## Protein content of hippocampal synaptosomes from adult male wild-type mice (rows 1–270 of 8107)

Synaptosomes are resealed nerve terminals obtained by gentle homogenisation of brain tissue. Here they were pelleted from adult mouse hippocampus by differential centrifugation after nuclei and debris were removed. The mice were wild-type controls in a study of Chordin-like 1 (Chrdl1), a BMP antagonist secreted by astrocytes that influences synapse maturation.

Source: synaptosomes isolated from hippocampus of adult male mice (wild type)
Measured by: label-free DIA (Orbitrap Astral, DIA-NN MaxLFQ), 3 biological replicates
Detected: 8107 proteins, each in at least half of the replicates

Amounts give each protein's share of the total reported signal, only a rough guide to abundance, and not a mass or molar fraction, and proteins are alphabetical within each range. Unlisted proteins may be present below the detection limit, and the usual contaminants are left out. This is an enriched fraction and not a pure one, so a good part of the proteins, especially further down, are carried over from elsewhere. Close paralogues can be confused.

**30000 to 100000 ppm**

| Symbol | Protein name | Annotated in |
| --- | --- | --- |
| Actb | Actin, cytoplasmic 1 | cytoplasm and cytoskeleton |

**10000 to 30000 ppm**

| Gene name | Protein | Annotated in |
| --- | --- | --- |
| Actg1 | Actin, cytoplasmic 2 | cytoplasm and cytoskeleton |
| Atp1a3 | Sodium/potassium-transporting ATPase subunit alpha-3 | cell membrane |
| Atp1b1 | Sodium/potassium-transporting ATPase subunit beta-1 | cell membrane and apical cell membrane |
| Gapdh | Glyceraldehyde-3-phosphate dehydrogenase | cytoplasm and cytosol |
| Tuba1c | Tubulin alpha-1C chain | cytoplasm and cytoskeleton |
| Tubb3 | Tubulin beta-3 chain | cytoplasm and cytoskeleton |

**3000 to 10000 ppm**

| Symbol | Protein name | Annotated in |
| --- | --- | --- |
| Aco2 | Aconitate hydratase, mitochondrial | mitochondrion |
| Aldoa | Fructose-bisphosphate aldolase A | cytoplasm and myofibril |
| Aldoc | Fructose-bisphosphate aldolase C |  |
| Atp5f1a | ATP synthase F(1) complex subunit alpha, mitochondrial | mitochondrion and cell membrane |
| Atp5f1b | ATP synthase F(1) complex catalytic subunit beta, mitochondrial | mitochondrion |
| Camk2a | Calcium/calmodulin-dependent protein kinase type II subunit alpha | cytoplasm and synapse |
| Ckb | Creatine kinase B-type | cytoplasm and cytosol |
| Cnp | 2',3'-cyclic-nucleotide 3'-phosphodiesterase | membrane and melanosome |
| Dpysl2 | Dihydropyrimidinase-related protein 2 | cytoplasm and cytosol |
| Eef1a1 | Elongation factor 1-alpha 1 | cytoplasm and nucleus |
| Eno1 | Alpha-enolase | cytoplasm and cell membrane |
| Glul | Glutamine synthetase | cytoplasm and cytosol |
| Gnao1 | Guanine nucleotide-binding protein G(o) subunit alpha | cell membrane and membrane |
| Gnb1 | Guanine nucleotide-binding protein G(I)/G(S)/G(T) subunit beta-1 |  |
| Got2 | Aspartate aminotransferase, mitochondrial | mitochondrion and cell membrane |
| Gpm6a | Neuronal membrane glycoprotein M6-a | cell membrane and cell projection |
| Hspa8 | Heat shock cognate 71 kDa protein | cytoplasm and melanosome |
| Mbp | Myelin basic protein | myelin membrane and cytoplasm |
| Mdh2 | Malate dehydrogenase, mitochondrial | mitochondrion |
| Mtco2 | Cytochrome c oxidase subunit 2 | mitochondrion |
| Nsf | Vesicle-fusing ATPase | cytoplasm |
| Pkm | Pyruvate kinase PKM | cytoplasm and nucleus |
| Plp1 | Myelin proteolipid protein | cell membrane and myelin membrane |
| Slc1a2 | Excitatory amino acid transporter 2 | cell membrane |
| Slc1a3 | Excitatory amino acid transporter 1 | cell membrane |
| Slc25a3 | Solute carrier family 25 member 3 | mitochondrion |
| Slc25a4 | ADP/ATP translocase 1 | mitochondrion and membrane |
| Syn1 | Synapsin-1 | synapse and Golgi |
| Syn2 | Synapsin-2 | synapse |
| Syp | Synaptophysin | cytoplasmic vesicle and secretory vesicle |
| Syt1 | Synaptotagmin-1 | cytoplasmic vesicle and secretory vesicle membrane |
| Thy1 | Thy-1 membrane glycoprotein | cell membrane |
| Tuba4a | Tubulin alpha-4A chain | cytoplasm and cytoskeleton |
| Tubb2a | Tubulin beta-2A chain | cytoplasm and cytoskeleton |
| Tubb4a | Tubulin beta-4A chain | cytoplasm and cytoskeleton |
| Tubb4b | Tubulin beta-4B chain | cytoplasm and cytoskeleton |
| Tubb5 | Tubulin beta-5 chain | cytoplasm and cytoskeleton |
| Tubb6 | Tubulin beta-6 chain | cytoplasm and cytoskeleton |
| Vdac1 | Non-selective voltage-gated ion channel VDAC1 | mitochondrion and cell membrane |
| Ywhae | 14-3-3 protein epsilon | nucleus and cytoplasm |
| Ywhah | 14-3-3 protein eta | cytoplasm |
| Ywhaz | 14-3-3 protein zeta/delta | cytoplasm and melanosome |

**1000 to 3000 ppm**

| Gene name | Protein name | Annotated in |
| --- | --- | --- |
| Abat | 4-aminobutyrate aminotransferase, mitochondrial | mitochondrion |
| Acat1 | Acetyl-CoA acetyltransferase, mitochondrial | mitochondrion |
| Actg2 | Actin, gamma-enteric smooth muscle | cytoplasm and cytoskeleton |
| Ap2a2 | AP-2 complex subunit alpha-2 | cell membrane and membrane |
| Arf1 | ADP-ribosylation factor 1 | Golgi and synapse |
| Arf5 | ADP-ribosylation factor 5 | Golgi and cytoplasm |
| Atp1a1 | Sodium/potassium-transporting ATPase subunit alpha-1 | cell membrane and basolateral cell membrane |
| Atp1a2 | Sodium/potassium-transporting ATPase subunit alpha-2 | membrane and cell membrane |
| Atp2b1 | Plasma membrane calcium-transporting ATPase 1 | cell membrane and basolateral cell membrane |
| Atp2b2 | Plasma membrane calcium-transporting ATPase 2 | cell membrane and apical cell membrane |
| Atp5f1c | ATP synthase F(1) complex subunit gamma, mitochondrial | mitochondrion |
| Atp5mf | ATP synthase F(0) complex subunit f, mitochondrial | mitochondrion |
| Atp5pb | ATP synthase peripheral stalk subunit b, mitochondrial | mitochondrion |
| Atp5pd | ATP synthase peripheral stalk subunit d, mitochondrial | mitochondrion |
| Atp5po | ATP synthase peripheral stalk subunit OSCP, mitochondrial | mitochondrion |
| Atp6v0a1 | V-type proton ATPase 116 kDa subunit a 1 | cytoplasmic vesicle and clathrin-coated vesicle membrane |
| Atp6v0c | V-type proton ATPase 16 kDa proteolipid subunit c | cytoplasmic vesicle and clathrin-coated vesicle membrane |
| Atp6v0d1 | V-type proton ATPase subunit d 1 | membrane and lysosome |
| Atp6v1a | V-type proton ATPase catalytic subunit A | cytoplasm and cytosol |
| Atp6v1b2 | V-type proton ATPase subunit B, brain isoform | apical cell membrane and melanosome |
| Camk2b | Calcium/calmodulin-dependent protein kinase type II subunit beta | cytoplasm and cytoskeleton |
| Cfl1 | Cofilin-1 | nucleus and cytoplasm |
| Ckmt1 | Creatine kinase U-type, mitochondrial | mitochondrion |
| Cltc | Clathrin heavy chain 1 | cytoplasmic vesicle membrane and membrane |
| Cntn1 | Contactin-1 | cell membrane |
| Cox4i1 | Cytochrome c oxidase subunit 4 isoform 1, mitochondrial | mitochondrion |
| Cox6c | Cytochrome c oxidase subunit 6C | mitochondrion |
| Cs | Citrate synthase, mitochondrial | mitochondrion |
| Cyc1 | Cytochrome c1, heme protein, mitochondrial | mitochondrion |
| Cycs | Cytochrome c, somatic | mitochondrion |
| Dlat | Dihydrolipoyllysine-residue acetyltransferase component of pyruvate dehydrogenase complex, mitochondrial | mitochondrion |
| Dld | Dihydrolipoyl dehydrogenase, mitochondrial | mitochondrion and nucleus |
| Dnm1 | Dynamin-1 | cell membrane and membrane |
| Eno2 | Gamma-enolase | cytoplasm and cell membrane |
| Glud1 | Glutamate dehydrogenase 1, mitochondrial | mitochondrion and endoplasmic reticulum |
| Got1 | Aspartate aminotransferase, cytoplasmic | cytoplasm |
| Gpd2 | Glycerol-3-phosphate dehydrogenase, mitochondrial | mitochondrion |
| Gpi | Glucose-6-phosphate isomerase | cytoplasm and secreted |
| Gpm6b | Neuronal membrane glycoprotein M6-b | membrane and cell membrane |
| Gstm1 | Glutathione S-transferase Mu 1 | cytoplasm |
| Gstm5 | Glutathione S-transferase Mu 5 | cytoplasm |
| Gstp1 | Glutathione S-transferase P 1 | cytoplasm and mitochondrion |
| Hk1 | Hexokinase-1 | mitochondrion and cytoplasm |
| Hpca | Neuron-specific calcium-binding protein hippocalcin | cytoplasm and cytosol |
| Hsp90aa1 | Heat shock protein HSP 90-alpha | nucleus and cytoplasm |
| Hsp90b1 | Endoplasmin | endoplasmic reticulum and sarcoplasmic reticulum lumen |
| Hspd1 | 60 kDa heat shock protein, mitochondrial | mitochondrion |
| Idh3a | Isocitrate dehydrogenase [NAD] subunit alpha, mitochondrial | mitochondrion |
| Idh3b |  |  |
| Ldhb | L-lactate dehydrogenase B chain | cytoplasm and mitochondrion |
| Lsamp | Limbic system-associated membrane protein | cell membrane |
| Mdh1 | Malate dehydrogenase, cytoplasmic | cytoplasm and cytosol |
| Napb | Beta-soluble NSF attachment protein | membrane |
| Napg | Gamma-soluble NSF attachment protein | membrane and Golgi |
| Ncam1 | Neural cell adhesion molecule 1 | cell membrane |
| Ndufa10 | NADH dehydrogenase [ubiquinone] 1 alpha subcomplex subunit 10, mitochondrial | mitochondrion |
| Ndufs1 | NADH-ubiquinone oxidoreductase 75 kDa subunit, mitochondrial | mitochondrion |
| Ndufs3 | NADH dehydrogenase [ubiquinone] iron-sulfur protein 3, mitochondrial | mitochondrion |
| Nptn | Neuroplastin | cell membrane and postsynaptic density |
| Ogdh | 2-oxoglutarate dehydrogenase complex component E1 | mitochondrion and nucleus |
| Pacsin1 | Protein kinase C and casein kinase substrate in neurons protein 1 | cytoplasm and cell projection |
| Pdha1 | Pyruvate dehydrogenase E1 component subunit alpha, somatic form, mitochondrial | mitochondrion |
| Pdhb | Pyruvate dehydrogenase E1 component subunit beta, mitochondrial | mitochondrion |
| Pebp1 | Phosphatidylethanolamine-binding protein 1 | cytoplasm |
| Pgam1 | Phosphoglycerate mutase 1 |  |
| Pgk1 | Phosphoglycerate kinase 1 | cytoplasm and cytosol |
| Ppia | Peptidyl-prolyl cis-trans isomerase A | cytoplasm and secreted |
| Ppp2r1a | Serine/threonine-protein phosphatase 2A 65 kDa regulatory subunit A alpha isoform | cytoplasm and nucleus |
| Ppp3ca | Protein phosphatase 3 catalytic subunit alpha | cytoplasm and cell membrane |
| Prdx5 | Peroxiredoxin-5, mitochondrial | mitochondrion and cytoplasm |
| Rab3a | Ras-related protein Rab-3A | cytoplasm and cytosol |
| Rab3c | Ras-related protein Rab-3C | cell membrane |
| Rps11 | Small ribosomal subunit protein uS17 | cytoplasm and nucleus |
| Rps27a | Ubiquitin-ribosomal protein eS31 fusion protein | cytoplasm and nucleus |
| Rtn1 | Reticulon-1 | endoplasmic reticulum and Golgi |
| Rtn3 | Reticulon-3 | endoplasmic reticulum and Golgi |
| Septin7 | Septin-7 | cytoplasm and chromosome |
| Sh3gl2 | Endophilin-A1 | cytoplasm and membrane |
| Slc25a12 | Electrogenic aspartate/glutamate antiporter SLC25A12, mitochondrial | mitochondrion |
| Slc25a18 | Mitochondrial glutamate carrier 2 | mitochondrion |
| Slc25a22 | Mitochondrial glutamate carrier 1 | mitochondrion |
| Slc25a5 | ADP/ATP translocase 2 | mitochondrion and membrane |
| Slc6a1 | Sodium- and chloride-dependent GABA transporter 1 | cell membrane and presynapse |
| Snap25 | Synaptosomal-associated protein 25 | cytoplasm and perinuclear region |
| Sod2 | Superoxide dismutase [Mn], mitochondrial | mitochondrion |
| Sptan1 | Spectrin alpha chain, non-erythrocytic 1 | cytoplasm and cytoskeleton |
| Sptbn1 | Spectrin beta chain, non-erythrocytic 1 | cytoplasm and cytoskeleton |
| Stx1b | Syntaxin-1B | membrane |
| Stxbp1 | Syntaxin-binding protein 1 | cytoplasm and cytosol |
| Sv2a | Synaptic vesicle glycoprotein 2A | presynapse and cytoplasmic vesicle |
| Syngr1 | Synaptogyrin-1 | cytoplasmic vesicle and secretory vesicle |
| Syngr3 | Synaptogyrin-3 | cytoplasmic vesicle and secretory vesicle |
| Synj1 | Synaptojanin-1 | cytoplasm and perinuclear region |
| Tbrg4 | FAST kinase domain-containing protein 4 | mitochondrion |
| Tnr | Tenascin-R | secreted and extracellular space |
| Tpi1 | Triosephosphate isomerase | cytoplasm |
| Trap1 | Heat shock protein 75 kDa, mitochondrial | mitochondrion |
| Tuba3a | Tubulin alpha-3 chain | cytoplasm and cytoskeleton |
| Uchl1 | Ubiquitin carboxyl-terminal hydrolase isozyme L1 | cytoplasm and endoplasmic reticulum |
| Uqcrc1 | Cytochrome b-c1 complex subunit 1, mitochondrial | mitochondrion |
| Uqcrc2 | Cytochrome b-c1 complex subunit 2, mitochondrial | mitochondrion |
| Uqcrfs1 | Cytochrome b-c1 complex subunit Rieske, mitochondrial | mitochondrion |
| Vamp2 | Vesicle-associated membrane protein 2 | cytoplasmic vesicle and secretory vesicle |
| Vdac2 | Non-selective voltage-gated ion channel VDAC2 | mitochondrion and membrane |
| Vdac3 | Non-selective voltage-gated ion channel VDAC3 | mitochondrion and membrane |
| Vsnl1 | Visinin-like protein 1 |  |
| Ywhab | 14-3-3 protein beta/alpha | cytoplasm and melanosome |
| Ywhag | 14-3-3 protein gamma | cytoplasm and cytosol |

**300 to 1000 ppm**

| Gene | Protein name | Annotated in |
| --- | --- | --- |
| Actr2 | Actin-related protein 2 | cytoplasm and cytoskeleton |
| Actr3 | Actin-related protein 3 | cytoplasm and cytoskeleton |
| Ahcyl1 | S-adenosylhomocysteine hydrolase-like protein 1 | endoplasmic reticulum and cytoplasm |
| Amt | Aminomethyltransferase, mitochondrial | mitochondrion |
| Ank2 | Ankyrin-2 | cytoplasm and cytoskeleton |
| Ap2a1 | AP-2 complex subunit alpha-1 | cell membrane and membrane |
| Ap2b1 | AP-2 complex subunit beta | cell membrane and membrane |
| Ap2m1 | AP-2 complex subunit mu | cell membrane and membrane |
| Arhgdia | Rho GDP-dissociation inhibitor 1 | cytoplasm |
| Atp1b2 | Sodium/potassium-transporting ATPase subunit beta-2 | cell membrane |
| Atp4a | Potassium-transporting ATPase alpha chain 1 | apical cell membrane |
| Atp5f1d | ATP synthase F(1) complex subunit delta, mitochondrial | mitochondrion |
| Atp5mc2 | ATP synthase F(0) complex subunit C2, mitochondrial | mitochondrion |
| Atp5me | ATP synthase F(0) complex subunit e, mitochondrial | mitochondrion |
| Atp5mg | ATP synthase F(0) complex subunit g, mitochondrial | mitochondrion |
| Atp6v1e1 | V-type proton ATPase subunit E 1 | apical cell membrane and cytoplasmic vesicle |
| Ca2 | Carbonic anhydrase 2 | cytoplasm and cell membrane |
| Cadm3 | Cell adhesion molecule 3 | cell membrane and cell junction |
| Camkv | CaM kinase-like vesicle-associated protein | cell membrane and cytoplasmic vesicle membrane |
| Capza2 | F-actin-capping protein subunit alpha-2 |  |
| Cend1 | Cell cycle exit and neuronal differentiation protein 1 | membrane |
| Ckap5 | Cytoskeleton-associated protein 5 | cytoplasm and cytoskeleton |
| Cldn11 | Claudin-11 | cell junction and tight junction |
| Cox5a | Cytochrome c oxidase subunit 5A, mitochondrial | mitochondrion |
| Cox6a1 | Cytochrome c oxidase subunit 6A1, mitochondrial | mitochondrion |
| Cpne6 | Copine-6 | cytoplasm and cell membrane |
| Crmp1 | Dihydropyrimidinase-related protein 1 | cytoplasm and cytoskeleton |
| Crym | Ketimine reductase mu-crystallin | cytoplasm |
| Dlst | Dihydrolipoyllysine-residue succinyltransferase component of 2-oxoglutarate dehydrogenase complex, mitochondrial | mitochondrion and nucleus |
| Dnajc5 | DnaJ homolog subfamily C member 5 | cytoplasm and cytosol |
| Dstn | Destrin |  |
| Dynll1 | Dynein light chain 1, cytoplasmic | cytoplasm and cytoskeleton |
| Dynll2 | Dynein light chain 2, cytoplasmic | cytoplasm and cytoskeleton |
| Eef1a2 | Elongation factor 1-alpha 2 | endoplasmic reticulum |
| Fh | Fumarate hydratase, mitochondrial | mitochondrion and cytoplasm |
| Fkbp1a | Peptidyl-prolyl cis-trans isomerase FKBP1A | cytoplasm and cytosol |
| Gatd3 | Glutamine amidotransferase-like class 1 domain-containing protein 3, mitochondrial | mitochondrion |
| Gdi1 | Rab GDP dissociation inhibitor alpha | cytoplasm and Golgi |
| Gdi2 | Rab GDP dissociation inhibitor beta | cytoplasm and membrane |
| Gls | Glutaminase kidney isoform, mitochondrial | mitochondrion and cytoplasm |
| Gnb4 | Guanine nucleotide-binding protein subunit beta-4 |  |
| Hbb-bs |  |  |
| Hsp90ab1 | Heat shock protein HSP 90-beta | cytoplasm and melanosome |
| Hspa5 | Endoplasmic reticulum chaperone BiP | endoplasmic reticulum and melanosome |
| Idh3g | Isocitrate dehydrogenase [NAD] subunit gamma 1, mitochondrial | mitochondrion |
| Ldha | L-lactate dehydrogenase A chain | cytoplasm |
| Lonp1 | Lon protease homolog, mitochondrial | mitochondrion |
| Mapk1 | Mitogen-activated protein kinase 1 | cytoplasm and cytoskeleton |
| Mapt | Microtubule-associated protein tau | cytoplasm and cytosol |
| Mog | Myelin-oligodendrocyte glycoprotein | membrane |
| Mtatp8 | ATP synthase F(0) complex subunit 8 | mitochondrion |
| Mtch2 | Mitochondrial carrier homolog 2 | mitochondrion |
| Mtnd4 | NADH-ubiquinone oxidoreductase chain 4 | mitochondrion |
| Mtnd5 | NADH-ubiquinone oxidoreductase chain 5 | mitochondrion |
| Ncdn | Neurochondrin | cytoplasm and cytosol |
| Ndrg2 | Protein NDRG2 | cytoplasm and perinuclear region |
| Ndufa4 | Cytochrome c oxidase subunit NDUFA4 | mitochondrion |
| Ndufa8 | NADH dehydrogenase [ubiquinone] 1 alpha subcomplex subunit 8 | mitochondrion |
| Ndufa9 | NADH dehydrogenase [ubiquinone] 1 alpha subcomplex subunit 9, mitochondrial | mitochondrion |
| Ndufs2 | NADH dehydrogenase [ubiquinone] iron-sulfur protein 2, mitochondrial | mitochondrion |
| Ndufs4 | NADH dehydrogenase [ubiquinone] iron-sulfur protein 4, mitochondrial | mitochondrion |
| Ndufs8 | NADH dehydrogenase [ubiquinone] iron-sulfur protein 8, mitochondrial | mitochondrion |
| Ndufv1 | NADH dehydrogenase [ubiquinone] flavoprotein 1, mitochondrial | mitochondrion |
| Nefl | Neurofilament light polypeptide | cell projection and axon |
| Nefm | Neurofilament medium polypeptide | cytoplasm and cytoskeleton |
| Nfasc | Neurofascin | cell membrane |
| Nme1 | Nucleoside diphosphate kinase A | cytoplasm and nucleus |
| Opcml |  |  |
| Oxct1 | Succinyl-CoA:3-ketoacid coenzyme A transferase 1, mitochondrial | mitochondrion |
| Pfkm | ATP-dependent 6-phosphofructokinase, muscle type | cytoplasm and cell projection |
| Pfn2 | Profilin-2 | cytoplasm and cytoskeleton |
| Phb1 | Prohibitin 1 | mitochondrion and nucleus |
| Phb2 | Prohibitin-2 | mitochondrion and cytoplasm |
| Prdx2 | Peroxiredoxin-2 | cytoplasm |
| Prdx3 | Thioredoxin-dependent peroxide reductase, mitochondrial | mitochondrion and cytoplasm |
| Prdx6 | Peroxiredoxin-6 | cytoplasm and lysosome |
| Prkcg | Protein kinase C gamma type | cytoplasm and perinuclear region |
| Pygb | Glycogen phosphorylase, brain form |  |
| Rab10 | Ras-related protein Rab-10 | cytoplasmic vesicle membrane and Golgi |
| Rab2a | Ras-related protein Rab-2A | endoplasmic reticulum and melanosome |
| Rab3d | Ras-related protein Rab-3D | cell membrane |
| Rac1 | Ras-related C3 botulinum toxin substrate 1 | cell membrane and melanosome |
| Rac3 | Ras-related C3 botulinum toxin substrate 3 | cytoplasm and endomembrane system |
| Rap1b | Ras-related protein Rap-1b | cell membrane and cytoplasm |
| Scamp1 | Secretory carrier-associated membrane protein 1 | Golgi and recycling endosome membrane |
| Scamp5 | Secretory carrier-associated membrane protein 5 | cell membrane and Golgi |
| Sdha | Succinate dehydrogenase [ubiquinone] flavoprotein subunit, mitochondrial | mitochondrion |
| Septin11 | Septin-11 | cytoplasm and cytoskeleton |
| Septin3 | Neuronal-specific septin-3 | cytoplasm and cytoskeleton |
| Septin5 | Septin-5 | cytoplasm and cytoskeleton |
| Septin6 | Septin-6 | cytoplasm and cytoskeleton |
| Septin8 | Septin-8 | cytoplasm and cytoskeleton |
| Sfxn3 | Sideroflexin-3 | mitochondrion |
| Sirpa | Tyrosine-protein phosphatase non-receptor type substrate 1 | membrane |
| Slc12a5 | Solute carrier family 12 member 5 | cell membrane and cell projection |
| Slc12a6 | Solute carrier family 12 member 6 | cell membrane and basolateral cell membrane |
| Slc17a7 | Vesicular glutamate transporter 1 | cytoplasmic vesicle and secretory vesicle |
| Slc25a11 | Mitochondrial 2-oxoglutarate/malate carrier protein | mitochondrion |
| Slc4a4 | Electrogenic sodium bicarbonate cotransporter 1 | basolateral cell membrane and cell membrane |
| Slc8a2 | Sodium/calcium exchanger 2 | cell membrane and basolateral cell membrane |
| Snap91 | Clathrin coat assembly protein AP180 | cell membrane and membrane |
| Snca | Alpha-synuclein | cytoplasm and membrane |
| Sod1 | Superoxide dismutase [Cu-Zn] | cytoplasm and nucleus |
| Stx1a | Syntaxin-1A | cytoplasmic vesicle and secretory vesicle |
| Sucla2 | Succinate--CoA ligase [ADP-forming] subunit beta, mitochondrial | mitochondrion |
| Suclg1 | Succinate--CoA ligase [ADP/GDP-forming] subunit alpha, mitochondrial | mitochondrion |
| Sv2b | Synaptic vesicle glycoprotein 2B | cytoplasmic vesicle and secretory vesicle |
| Syngap1 | Ras/Rap GTPase-activating protein SynGAP | membrane and synapse |
| Tppp | Tubulin polymerization-promoting protein | Golgi and cytoplasm |
| Tubb2b | Tubulin beta-2B chain | cytoplasm and cytoskeleton |
| Uqcrq | Cytochrome b-c1 complex subunit 8 | mitochondrion |
| Wdr1 | WD repeat-containing protein 1 | cytoplasm and cytoskeleton |
| Ywhaq | 14-3-3 protein theta | cytoplasm |

The list combines presynaptic proteins (synapsins 1 and 2, synaptophysin, synaptotagmin-1, NSF), CaMKII alpha and neuronal Na+/K+-ATPase with abundant mitochondrial proteins and myelin components (PLP1, MBP, CNP). The two astrocytic glutamate transporters Slc1a2 and Slc1a3 also rank high. This mixture is typical of a crude synaptosomal pellet rather than a purified synaptic preparation.